**nqrA, Na(+)-translocating NADH-quinone reductase subunit A, Yersinia pestis**

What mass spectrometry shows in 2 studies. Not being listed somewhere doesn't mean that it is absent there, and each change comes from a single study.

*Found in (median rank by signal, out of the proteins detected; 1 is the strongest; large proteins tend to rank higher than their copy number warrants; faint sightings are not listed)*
- flea proventriculus (Yersinia pestis with Xenopsylla cheopis) | #180 of 1300 (1 study)
- cultured cells | #690 of 1600 (1 study)

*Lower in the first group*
- Yersinia pestis KIM10+ grown in LB broth at 21 °C to mid-exponential phase; hdfR deletion vs wild type, grown at 21 °C: 1.7× (n=5)